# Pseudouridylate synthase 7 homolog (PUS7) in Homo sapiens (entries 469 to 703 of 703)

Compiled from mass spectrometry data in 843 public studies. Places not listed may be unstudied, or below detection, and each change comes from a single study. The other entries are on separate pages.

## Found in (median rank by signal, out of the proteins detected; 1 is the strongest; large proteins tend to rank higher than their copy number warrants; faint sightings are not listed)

vertebra bone marrow [rank 3300 of 5400 (1 study)]
double-positive cells [rank 3400 of 5800 (1 study)]
jejunal enteroids [rank 3600 of 6700 (1 study)]
foreskin fibroblasts [rank 3800 of 7200 (1 study)]
U-87 MG cells [rank 3900 of 7900 (2 studies, 2500 to 5400)]
Ishikawa cells [rank 3700 of 6800 (1 study)]
cholangiocytes [rank 3900 of 7500 (1 study)]
pericytes [rank 3600 of 6500 (1 study)]
LPS141 cells [rank 4100 of 8200 (1 study)]
low-grade serous ovarian carcinoma cell lines [rank 3300 of 5500 (1 study)]
HMC3 cells [rank 4100 of 8100 (2 studies, 3300 to 4900)]
enteroids [rank 3600 of 6300 (1 study)]
iPSC-derived astrocytes [rank 3800 of 6900 (3 studies, 2500 to 4700)]
bronchial epithelial cells [rank 3400 of 5500 (1 study)]
metastatic pancreatic ductal adenocarcinoma tumor [rank 3900 of 7000 (1 study)]
dermal fibroblasts [rank 3900 of 7100 (2 studies, 3200 to 4700)]
neurons [rank 3500 of 5800 (1 study)]
astrocytes (Homo sapiens with Human immunodeficiency virus 1 with Severe acute respiratory syndrome coronavirus 2) [rank 3500 of 5600 (1 study)]
pericytes (Homo sapiens with Human immunodeficiency virus 1 with Severe acute respiratory syndrome coronavirus 2) [rank 3800 of 6500 (1 study)]
iPSC-derived astrocytes (Homo sapiens with JC polyomavirus) [rank 4100 of 7600 (1 study)]
exocrine pancreas [rank 3900 of 6700 (1 study)]
CD4+ T cells [rank 4200 of 7700 (2 studies, 4000 to 4400)]
intestinal epithelial cell monolayers [rank 3600 of 5500 (1 study)]
iPSC-derived microglia [rank 3900 of 6700 (2 studies, 3300 to 4600)]
pericytes (Homo sapiens with Severe acute respiratory syndrome coronavirus 2) [rank 3900 of 6500 (1 study)]
bronchial epithelial cells (Homo sapiens with Severe acute respiratory syndrome coronavirus 2) [rank 3600 of 5400 (1 study)]
astrocytes (Homo sapiens with Severe acute respiratory syndrome coronavirus 2) [rank 3700 of 5600 (1 study)]
lung tumor [rank 4000 of 6600 (3 studies, 3000 to 4100)]
pancreatic islets [rank 4100 of 6900 (1 study)]
peripheral blood AML blasts [rank 3700 of 5500 (1 study)]
pancreas [rank 4000 of 6200 (1 study)]
astrocytes [rank 3800 of 5600 (1 study)]
retinal pigment epithelium [rank 4300 of 7100 (1 study)]
valve interstitial cells [rank 4500 of 7600 (1 study)]
iPSC-derived dopaminergic neurons [rank 4800 of 8800 (1 study)]
germinal vesicle oocytes [rank 4100 of 6000 (1 study)]
skin organoid epidermis [rank 4400 of 7100 (1 study)]
CD8+ CAR-T cells [rank 4200 of 6400 (1 study)]
tumor [rank 4200 of 6200 (1 study)]
pancreatic tumor [rank 4900 of 8200 (2 studies, 4600 to 5200)]
PEO1 cells [rank 4400 of 6300 (1 study)]
iPSC-derived macrophages [rank 5300 of 9100 (1 study)]
pancreatic neuroendocrine neoplasm [rank 4900 of 7000 (1 study)]
microglia [rank 5000 of 7200 (1 study)]

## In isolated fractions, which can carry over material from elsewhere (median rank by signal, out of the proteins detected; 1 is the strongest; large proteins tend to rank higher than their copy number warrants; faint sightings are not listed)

OE21 cells, culture medium [rank 56 of 1200 (1 study)]
K562 cells, NP-40-soluble fraction [rank 590 of 5400 (1 study)]
Huh7 cells, cytoplasm [rank 750 of 5700 (1 study)]
HEK293 cells, cytosol [rank 620 of 3500 (1 study)]
fibroblasts, cytosol (Homo sapiens with Murine respirovirus) [rank 1100 of 5900 (1 study)]
fibroblasts, cytosol [rank 1200 of 6100 (1 study)]
pancreatic cancer cell lines, culture medium [rank 1000 of 4100 (1 study)]
colorectal cancer cell lines, culture medium [rank 1100 of 4100 (1 study)]
cancer-associated fibroblasts, culture medium [rank 1100 of 4100 (1 study)]
HEK293T cells, microsomes [rank 1400 of 6400 (1 study)]
fibroblasts, nucleus [rank 1500 of 6600 (1 study)]
lung cancer cell lines, culture medium [rank 1200 of 4100 (1 study)]
fibroblasts, nucleus (Homo sapiens with Murine respirovirus) [rank 1500 of 6600 (1 study)]

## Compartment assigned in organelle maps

nucleus [NCI-H1568 cells, NCI-H1975 cells, NCI-H727 cells, iNeurons]
cytosol (UniProt gives nucleus) [U2OS cells, Flp-In 293 cells, SGBS preadipocytes]

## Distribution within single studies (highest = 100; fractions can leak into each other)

biliary tract cancer cell lines 100, liver cancer cell lines 65, haematopoietic and lymphoid cancer cell lines 63, soft tissue cancer cell lines 60, down to bone cancer cell lines 35
ABC-1 cells 100, PC-3 cells 16, RERF-LC-KJ cells 9
SK-BR-3 cells 100, HCC1569 cells 96, HCC1187 cells 80, LCC2 cells 79, down to HCC1937 cells 55
HCC1599 cells 100, HCC2157 cells 81, BT-549 cells 52, MDA-MB-231 cells 52, down to MDA-MB-453 cells 37
induced pluripotent stem cells 100, embryoid bodies 70, foreskin fibroblasts 30
induced pluripotent stem cells 100, HT-29 cells 81, RKO cells 38
embryonic stem cells 100, embryoid bodies 85, foreskin fibroblasts 57
ACHN cells 100, A-498 cells 11, ECRF24 cells 6, Caki-2 cells 5, down to Caki-1 cells 3
RS4;11 cells 100, KG-1 cells 92, NB4 cells 74, ME-1 cells 73, down to Mono-Mac-6 cells 23
A375 cells 100, SH-4 cells 78, SK-MEL-3 cells 78, G-361 cells 73, down to SK-MEL-1 cells 45
ALL-PO cells 100, TANOUE cells 93, SEM cells 81, Kasumi-2 cells 77, down to COG-LL-355h cells 28
SU.86.86 cells 100, KYSE-270 cells 81, COR-L24 cells 55, TT cells 23
HCT116 cells 100, HEK293T cells 85, U2OS cells 65, RPE1 cells 44
HuH-1 cells 100, PLC/PRF/5 cells 76, HepG2 cells 72, Huh7 cells 68, down to SNU-387 cells 33
K562 cells 100, NCI-H1975 cells 70, NCI-H2030 cells 62, A431 cells 62, down to LPS141 cells 29
MIA PaCa-2 cells 100, AsPC-1 cells 76, Panc 10.05 cells 55, HPAC cells 51, down to PANC-1 cells 35
HuH-1 cells 100, PLC/PRF/5 cells 75, HepG2 cells 72, Huh7 cells 68, down to SNU-387 cells 33
A2780 cells 100, KURAMOCHI cells 89, OVSAHO cells 79, IGROV1 cells 74, down to CaOV3 cells 25
fractions of neural stem cells: cytosol 100, whole 86, nucleus 28
MOLM-16 cells 100, K562 cells 59, NOMO-1 cells 23

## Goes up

22Rv1 prostate cancer cells vs benign RWPE-1 cells, both in MEM [human 22Rv1 prostate cancer cells vs human RWPE-1 benign prostate epithelial cells]: 1.6x (n=3)
EBV infection (2 days) vs uninfected [primary B cells isolated from human peripheral blood and cultured]: 2.6x (n=3)
EBV infection (4 days) vs uninfected [primary B cells isolated from human peripheral blood and cultured]: 2.3x (n=3)
EBV infection (7 days) vs uninfected [primary B cells isolated from human peripheral blood and cultured]: 1.9x (n=3)
EBV infection (14 days) vs uninfected [primary B cells isolated from human peripheral blood and cultured]: 1.8x (n=3)
EBV infection (28 days) vs uninfected [primary B cells isolated from human peripheral blood and cultured]: 1.5x (n=3)
triple-negative breast tumor vs matched adjacent non-tumor tissue [surgically resected breast tissue from patients with triple-negative breast cancer]: 1.9x (n=9)
BT-549 triple-negative breast cancer cells vs non-tumorigenic MCF-10A cells [human BT-549 breast cancer cells vs human MCF-10A breast epithelial cells]: 1.9x (n=9)
colorectal cancer tumor vs adjacent normal tissue [colon tissue from colorectal cancer patients]: 3.4x (n=45)
heat shock vs control [crude chromatin fraction of human HEK293 cells]: 2.9x (n=3)
heat shock followed by recovery vs control [crude chromatin fraction of human HEK293 cells]: 2.5x (n=3)
E326K GCase overexpression vs empty vector [human Flp-In T-REx HEK293 cells inducibly expressing V5-FLAG-tagged GCase or empty vector]: 1.5x (n=2)
L444P GCase overexpression vs empty vector [human Flp-In T-REx HEK293 cells inducibly expressing V5-FLAG-tagged GCase or empty vector]: 1.4x (n=2)
SDHA knockout vs control [human HEK293 cells]: 1.6x (n=3)
iPSC 201B7 vs parental dermal fibroblasts [human induced pluripotent stem cells 201B7 vs human dermal fibroblasts HDF1388 in culture]: 7.2x (n=3)
passage 0 vs day 17 of differentiation [human induced pluripotent stem cells differentiated into keratinocytes in culture]: 1.9x (n=5)
H1N1 (MOI 5, 48 h) vs mock infection [human iPSC-derived (KOLF2.1J) neurons differentiated for 21 days]: 1.5x (n=3)
HSV-1 (MOI 1, 5 days) vs mock infection [human iPSC-derived (KOLF2.1J) neurons differentiated for 21 days]: 1.5x (n=3)
liver metastasis vs normal adjacent colon mucosa [liver tissue of patients with metastatic colorectal cancer vs colon tissue of patients with metastatic colorectal cancer]: 3.1x (n=4)
squamous cell carcinoma vs adenocarcinoma [early-stage non-small cell lung cancer tumours]: 1.3x (n=32)
radioresistant vs parental (radiosensitive) [human MDA-MB-231 triple-negative breast cancer cells]: 1.5x (n=3)
DNMT3L knockout vs wild type [chromatin-enriched fraction of human H9 naive pluripotent stem cells]: 1.5x (n=3)
pancreatoblastoma vs acinar cell carcinoma [formalin-fixed paraffin-embedded pancreas tissue from people]: 2.7x (n=10)
5 uM brequinar (7 days) vs DMSO [human PaTu-8902 pancreatic cancer cells]: 1.5x (n=3)
signet ring carcinoma cells vs non-cancerous epithelial cells [laser-microdissected cells from formalin-fixed prostate tissue of a patient with signet ring cell carcinoma]: 2.2x (n=3)
STAU1 knockdown vs control [human RD embryonal rhabdomyosarcoma cells]: 2x (n=3)
12 h after enzymatic dissociation vs undissociated monolayer [human induced pluripotent stem cell-derived retinal pigment epithelium monolayers]: 1.5x (n=3)
48 h after enzymatic dissociation vs undissociated monolayer [human induced pluripotent stem cell-derived retinal pigment epithelium monolayers]: 1.6x (n=3)
2 days after wounding vs 1 day after wounding [full-thickness skin biopsies from leg wounds of healthy older adults]: 1.3x (n=14)
chronic vs acute stimulation at day 6 [in vitro stimulated primary human T cells]: 1.7x (n=3)
chronic vs acute stimulation at day 8 [in vitro stimulated primary human T cells]: 2.1x (n=3)
32 °C vs 37 °C in CPSF6 knockdown cells [human U-2 OS osteosarcoma cells]: 1.8x (n=4)

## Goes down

6 Gy irradiation (48 h) vs untreated, in PBRM1 knockout cells [human 1BR3-hTERT immortalized fibroblasts]: 1.5x (n=2)
day 43 vs day 0 of differentiation [human cerebral organoids derived from stem cells]: 1.9x (n=4)
day 70 vs day 0 of differentiation [human cerebral organoids derived from stem cells]: 2.4x (n=4)
day 120 vs day 0 of differentiation [human cerebral organoids derived from stem cells]: 2.4x (n=4)
cortical organoids (IDMA medium) vs undifferentiated iPSCs [10-week cortical organoids differentiated from human induced pluripotent stem cells vs human induced pluripotent stem cells (UCLiOO017-A-1 line)]: 23x (n=3)
cortical organoids (BrainPhys medium) vs undifferentiated iPSCs [10-week cortical organoids differentiated from human induced pluripotent stem cells vs human induced pluripotent stem cells (UCLiOO017-A-1 line)]: 20x (n=3)
STM METTL3 inhibitor vs DMSO [cultured human cells]: 1.4x (n=4)
embryoid bodies vs iPSCs [embryoid bodies differentiated from human hi12 iPSCs vs human hi12 induced pluripotent stem cells]: 1.4x (n=3)
embryoid body differentiation vs undifferentiated stem cells [embryoid bodies differentiated from human HS980 embryonic stem cells vs human HS980 embryonic stem cells]: 1.4x (n=3)
orthochromatic stage vs polychromatophilic stage [FACS-sorted erythroid cells from in vitro differentiation of human CD34+ hematopoietic stem and progenitor cells]: 1.8x (n=4)
YRDC knockdown vs control knockdown, both in high threonine medium [human GSC456 glioblastoma stem cells]: 1.5x (n=4)
chronic heat stress 39 °C for 1 day vs 37 °C, wild type [human HEK293T cells]: 1.6x (n=3)
chronic heat stress 39 °C for 4 days vs 37 °C, wild type [human HEK293T cells]: 2.9x (n=3)
chronic heat stress 39 °C for 4 days vs 37 °C, Hsp90α knockout [human HEK293T cells]: 3.4x (n=3)
chronic heat stress 39 °C for 4 days vs 37 °C, Hsp90β knockout [human HEK293T cells]: 3.1x (n=3)
MG132 vs DMSO in cysteine-free medium [human HEK293T cells]: 1.5x (n=4)
14 days on 3D PDMS scaffolds vs day 0 [CD34-positive hematopoietic stem cells from mobilized peripheral blood of healthy donors, expanded in vitro]: 1.6x (n=4)
narciclasine (24 h) vs DMSO [human HMC3 microglial cells]: 1.5x (n=3)
Torin2 (24 h) vs DMSO [human HMC3 microglial cells]: 1.8x (n=3)
miR-940 overexpression vs control pre-miR transfection [human HT-1080 fibrosarcoma cells]: 3.6x (n=4)
50 µM mitragynine (24 h) vs DMSO vehicle [human HT-29 colorectal adenocarcinoma cells]: 1.8x (n=5)
ionizing radiation-induced senescence vs proliferating cells [human hTERT RPE-1 retinal pigment epithelial cells]: 4.5x (n=4)
day 7 vs day 0 of differentiation [human imBMEP-A immortalized bone marrow erythroid progenitor cells]: 9.8x (n=8)
Inflachromene (5 days) vs untreated [proliferative early-passage human IMR90 lung fibroblasts]: 1.8x (n=3)
serum starvation (0.01% FBS, 1 day) vs complete medium [proliferative early-passage human IMR90 lung fibroblasts]: 1.7x (n=3)
induced hepatocytes vs iPSCs, both control [induced hepatocytes differentiated from human iPSCs in culture vs human induced pluripotent stem cells]: quantified only in iPSC control (n=5)
Ngn2-induced neurons (18 days) vs hiPSCs [human hiPSC-derived Ngn2-induced neurons vs human hiPSCs]: 6x (n=2)
differentiation time point 10 vs time point 1 [human iPSC-derived NGN2-induced glutamatergic neurons]: 2.5x (n=2)
day 1 vs day 0 of neuronal differentiation [H9 human embryonic stem cells differentiating into induced neurons by NGN2 induction]: 1.6x (n=2)
day 2 vs day 0 of neuronal differentiation [H9 human embryonic stem cells differentiating into induced neurons by NGN2 induction]: 2.2x (n=2)
day 4 vs day 0 of neuronal differentiation [H9 human embryonic stem cells differentiating into induced neurons by NGN2 induction]: 2.5x (n=2)
day 6 vs day 0 of neuronal differentiation [H9 human embryonic stem cells differentiating into induced neurons by NGN2 induction]: 2.6x (n=2); this study has 3 more such comparisons
9 days of differentiation vs undifferentiated iPSCs [human iPSC-derived NGN2-induced glial-free excitatory neurons (igNeurons) differentiated from iPSCs]: 3.8x (n=3)
day 15 vs day 9 of differentiation [human iPSC-derived NGN2-induced glial-free excitatory neurons (igNeurons) differentiated from iPSCs]: 3.2x (n=3)
day 7 of neuronal induction vs undifferentiated iPSCs [human iPSC-derived cells carrying doxycycline-inducible NGN2, cultured feeder-free]: 2.1x (n=3)
day 14 of neuronal induction vs undifferentiated iPSCs [human iPSC-derived cells carrying doxycycline-inducible NGN2, cultured feeder-free]: 2.4x (n=3)
day 60 vs day 5 of maturation, wild type [human iPSC-derived cardiomyocytes]: 12x (n=3)
day 60 vs day 5 of maturation, cTnC D65A mutant [human iPSC-derived cardiomyocytes]: 4.5x (n=3)
day 17 of differentiation vs day 0 [human induced pluripotent stem cells differentiated into keratinocytes in culture]: 5.5x (n=5)
day 3 of neuronal differentiation vs undifferentiated iPSCs [human KOLF2.1J iPSCs differentiated into neurons in culture]: 2.1x (n=5)
day 7 of neuronal differentiation vs undifferentiated iPSCs [human KOLF2.1J iPSCs differentiated into neurons in culture]: 4.2x (n=5)
day 10 of neuronal differentiation vs undifferentiated iPSCs [human KOLF2.1J iPSCs differentiated into neurons in culture]: 4.9x (n=5)
day 14 of neuronal differentiation vs undifferentiated iPSCs [human KOLF2.1J iPSCs differentiated into neurons in culture]: 6.2x (n=5); this study has 2 more such comparisons
day 1 vs day 0 of doxycycline-induced NGN3 differentiation [human NGN3-inducible iPSC-derived neurons (NGN3m line) differentiated in culture]: 1.5x (n=3)
day 3 vs day 0 of doxycycline-induced NGN3 differentiation [human NGN3-inducible iPSC-derived neurons (NGN3m line) differentiated in culture]: 2.6x (n=3)
day 5 vs day 0 of doxycycline-induced NGN3 differentiation [human NGN3-inducible iPSC-derived neurons (NGN3m line) differentiated in culture]: 4.2x (n=3)
day 5 vs day 3 of doxycycline-induced NGN3 differentiation [human NGN3-inducible iPSC-derived neurons (NGN3m line) differentiated in culture]: 1.6x (n=3)
day 4 of differentiation vs day 0 iPSCs [human Ff-I01 iPSCs differentiated into hepatocyte-like cells in 2D culture]: 1.5x (n=2)
day 7 of differentiation vs day 0 iPSCs [human Ff-I01 iPSCs differentiated into hepatocyte-like cells in 2D culture]: 3x (n=3)
day 9 of differentiation vs day 0 iPSCs [human Ff-I01 iPSCs differentiated into hepatocyte-like cells in 2D culture]: 4.1x (n=3)
day 11 of differentiation vs day 0 iPSCs [human Ff-I01 iPSCs differentiated into hepatocyte-like cells in 2D culture]: 4.5x (n=3); this study has 3 more such comparisons
apical-out suspension culture vs Matrigel culture, both in differentiation medium for 6 days [human jejunal enteroids derived from adult stem cells]: 6.8x (n=4)
imatinib-resistant ImR vs parental K562, both drug-free [human K562 chronic myeloid leukemia cells and their imatinib-resistant derivative ImR]: 1.4x (n=4)
10 nM R1881 vs ethanol vehicle [human LNCaP cells grown in charcoal-stripped serum medium]: 2x (n=3)
day 15 of differentiation vs day 0, wild type [human LUHMES cells differentiated towards neurons in culture]: 3.4x (n=3)
TGF-β1 (10 days) vs untreated [human MCF10A cells]: 1.6x (n=2)
hypoxia (1% O2) vs normoxia [mitochondria isolated from human MCF-7 cells]: 3.1x
STARD7 shRNA knockdown vs control shRNA [human MCF7 breast cancer cells]: 1.5x (n=3)
long-term estrogen-deprived (LTED) cells in their own estrogen-free medium vs parental cells in normal medium [human MCF7 breast cancer cells]: 1.6x (n=3)
palbociclib (7 days) vs DMSO, in serum-containing medium [human MDA-MB-231 breast cancer cells]: 1.9x (n=2)
palbociclib (7 days) vs DMSO, serum-free medium for the last 24 h [human MDA-MB-231 breast cancer cells]: 1.7x (n=3)
PMA vs untreated [human MO3.13 oligodendroglial cell line]: 1.7x (n=3)
M1 polarization (LPS + IFN-gamma) vs M2 polarization (IL-4 + IL-13) [in vitro polarized macrophages derived from blood monocytes of healthy donors]: 3.1x (n=3)
day 10 vs day 1 of differentiation, with IGF1 [primary human myotubes differentiated in culture from skeletal muscle myoblasts in serum-free medium]: 2.1x (n=4)
day 21 neural stem cells vs day 0 iPSCs [3D neural stem cell spheroids derived from human SBAD2 iPSCs by neural induction vs human SBAD2 induced pluripotent stem cells]: 1.9x (n=5)
day 3 vs day 0 of neuronal induction, 2D culture [human ReNcell neural stem cells differentiated into neurons]: 1.9x (n=2)
day 8 vs day 0 of neuronal induction, 2D culture [human ReNcell neural stem cells differentiated into neurons]: 3.1x (n=2)
day 18 vs day 0 of neuronal induction, 2D culture [human ReNcell neural stem cells differentiated into neurons]: 2.8x (n=2)
day 3 vs day 0 of neuronal induction, 3D culture [human ReNcell neural stem cells differentiated into neurons]: 2x (n=2); this study has 2 more such comparisons
palbociclib 6 days vs 2 days [human RPE1 cells arrested in G1 with palbociclib]: 1.3x (n=3)
palbociclib alone (enlarged) vs palbociclib plus Torin1 for 6 days [human RPE1 cells arrested in G1 with palbociclib]: 1.6x (n=3)
differentiated vs undifferentiated, wild type [human SH-SY5Y neuroblastoma cells]: 2.1x (n=3)
FT671 vs DMSO, undifferentiated [human SH-SY5Y neuroblastoma cells]: 2.1x (n=3)
retinoic acid in 10% FBS for 6 days vs undifferentiated [human SH-SY5Y neuroblastoma cells]: 2x (n=3)
retinoic acid then retinoic acid plus TPA in 10% FBS for 6 days vs undifferentiated [human SH-SY5Y neuroblastoma cells]: 1.8x (n=3)
retinoic acid in 3% FBS for 6 days vs undifferentiated [human SH-SY5Y neuroblastoma cells]: 2x (n=3)
retinoic acid then retinoic acid plus TPA in 3% FBS for 6 days vs undifferentiated [human SH-SY5Y neuroblastoma cells]: 1.8x (n=3)
differentiation for 10 days vs undifferentiated, wild type [human SH-SY5Y neuroblastoma cells]: 1.6x (n=3)
8 days vs 0 min of differentiation [human pluripotent stem cells differentiating into cerebral organoids]: 1.3x (n=4)
SW620 vs SW480 cells [human SW620 colorectal adenocarcinoma cells vs human SW480 colorectal adenocarcinoma cells]: 1.3x (n=3)
2% DMSO vs N2B27 medium without DMSO [human naive pluripotent stem cells differentiated in 2D culture toward trophectoderm]: 1.5x
prostratin vs untreated [human U1 promonocytic cells latently infected with HIV-1]: 1.3x (n=3)
reconditioning with whole blood vs decellularized [tissue-engineered human veins]: 1.9x (n=15)

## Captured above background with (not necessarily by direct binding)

p62 pull-down vs IgG control, untreated cells [anti-p62 immunoprecipitates from human A549 cells vs IgG control immunoprecipitates from human A549 cells]: quantified only in p62 IP untreated (n=4)
45S rRNA FISH+ labeling vs control [streptavidin pull-downs of biotinylated proteins from fixed human cultured cells]: quantified only in 45S rRNA FISH+ (n=3)
SRBD1-HA pull-down vs parental cells without HA tag [anti-HA pull-downs from formaldehyde-crosslinked human HAP1 cells]: 2.3x (n=4)
anti-IGF2BP3 pull-down vs control IgG, DMSO vehicle [anti-IGF2BP3 or control IgG immunoprecipitates from human HCT116 cells]: 41x (n=3)
anti-IGF2BP3 pull-down with RNase wash vs control IgG, DMSO vehicle [anti-IGF2BP3 or control IgG immunoprecipitates from human HCT116 cells]: 33x (n=3)
BioID2-RPA1 pull-down vs parental cells without bait, untreated [streptavidin pull-downs of biotinylated proteins from human HEK293 Flp-In T-REx cells]: quantified only in RPA1 untreated (n=3)
BioID2-RPA3 pull-down vs parental cells without bait, untreated [streptavidin pull-downs of biotinylated proteins from human HEK293 Flp-In T-REx cells]: quantified only in RPA3 untreated (n=3)
EHMT2-BirA*Flag pull-down vs BirA*Flag alone [streptavidin pull-downs from human HEK293 cells]: 4.2x (n=3)
AMP-Rlig1 pull-down vs bead control, unstressed cells [pull-downs with recombinant AMP-Rlig1 from lysates of human HEK293 Rlig1-knockout cells vs pull-downs with beads alone from lysates of human HEK293 Rlig1-knockout cells]: 24x (n=3)
AMP-Rlig1 pull-down vs bead control, menadione-treated cells [pull-downs with recombinant AMP-Rlig1 from lysates of human HEK293 Rlig1-knockout cells vs pull-downs with beads alone from lysates of human HEK293 Rlig1-knockout cells]: 4.4x (n=3)
BioID2-LRRK2 pull-down vs BioID2 tag alone [BioID2 streptavidin pull-downs from human HEK293T cells]: 10x (n=9)
ARNTL pull-down vs IgG, cells in FBS [RIME pull-downs from human LNCaP prostate cancer cells]: quantified only in ARNTL FBS (n=4)
ARNTL pull-down vs IgG, cells treated with enzalutamide for 48 h [RIME pull-downs from human LNCaP prostate cancer cells]: quantified only in ARNTL enzalutamide (n=4)
TurboID-TAp53β pull-down vs TurboID alone [streptavidin pull-downs from human U2OS Flp-In T-REx cells expressing TurboID fusions, induced with tetracycline for 24 h]: 5.1x (n=3)
TurboID-Δ133p53α pull-down vs TurboID alone [streptavidin pull-downs from human U2OS Flp-In T-REx cells expressing TurboID fusions, induced with tetracycline for 24 h]: 2.7x (n=3)
TurboID-Δ40p53α pull-down vs TurboID alone [streptavidin pull-downs from human U2OS Flp-In T-REx cells expressing TurboID fusions, induced with tetracycline for 24 h]: 7x (n=3)
AR pull-down vs normal rabbit serum control pull-down, both with DHT for 2 h [RIME chromatin pull-downs from human VCaP cells]: quantified only in AR DMSO DHT (n=3)

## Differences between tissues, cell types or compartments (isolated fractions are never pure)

immune-enriched vs tumor-enriched cellular neighborhood [archival FFPE triple-negative breast cancer tissue, laser-microdissected cellular neighborhoods]: 1.9x lower (n=4)
cortical plate vs ventricular zone [microdissected layers of human developing neocortex]: 4.2x lower (n=4, technical repeats)
nucleus vs cytoplasm in mock-infected cells [Homo sapiens cultured cells]: 20x lower (n=4)
fibroblasts vs iPSCs [Homo sapiens]: 3.3x lower (n=3)
foreskin fibroblasts vs H9 embryonic stem cells [Homo sapiens]: 1.8x lower (n=3)
foreskin fibroblasts vs HS980 embryonic stem cells [Homo sapiens]: 1.6x lower (n=3)
HLE cells vs PH5CH hepatocytes [Homo sapiens]: 1.6x lower (n=3)
HUVECs vs iPSCs [Homo sapiens]: 2.2x lower (n=3)
neurites vs somata, wild-type ZNF804A [Homo sapiens iPSC-derived cortical neurons]: 1.8x lower (n=5)
KURAMOCHI vs NIHOVCAR3 cells [Homo sapiens]: 1.9x higher (n=6)
KURAMOCHI vs CAOV3 cells [Homo sapiens]: 3x higher (n=6)
nucleus vs whole cell input [human neural stem cells]: 2.9x lower (n=4)
nucleus vs cytosol [human neural stem cells]: 3.7x lower (n=4)
hSYN1::dTomato+ neurons vs SOX2::EGFP+ progenitors at day 40 [Homo sapiens]: 1.5x lower (n=3)
hSYN1::dTomato+ neurons vs SOX2::EGFP+ progenitors at day 60 [Homo sapiens]: 1.8x lower (n=3)
hSYN1::dTomato+ neurons vs SOX2::EGFP+ progenitors at day 90 [Homo sapiens]: 1.4x lower (n=3)
RKO cells vs iPSCs [Homo sapiens]: 2.6x lower (n=3)
fibroblast-like synoviocytes vs mesenchymal stromal cells [Homo sapiens]: 3.4x lower (n=5)

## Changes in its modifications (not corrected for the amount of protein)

K34 acetylation (Q96PZ0): MS-275 (3 µM, 24 h) vs untreated [human HAP1 cells]: 1.4x higher (n=3)
S10 phosphorylation (Q96PZ0): kinase-dead DYRK1A(K188R)-SFB vs wild-type DYRK1A-SFB overexpression [human RPE-1 retinal pigment epithelial cells]: 1.3x lower (n=4)
S36 phosphorylation (Q96PZ0): 30 min anti-IgM stimulation vs unstimulated, both with DMSO solvent [human BL-2 Burkitt lymphoma cells]: 1.4x higher (n=2)
S36 phosphorylation (Q96PZ0): rapamycin vs DMSO, both with anti-IgM [human BL-2 Burkitt lymphoma cells]: 2x lower (n=2)
T610 phosphorylation (Q96PZ0): USP7 inhibitor (2 h) vs untreated [human retinal pigment epithelial cells]: 1.7x higher (n=3)
T610 phosphorylation (Q96PZ0): USP7 inhibitor (4 h) vs untreated [human retinal pigment epithelial cells]: 2.2x higher (n=2)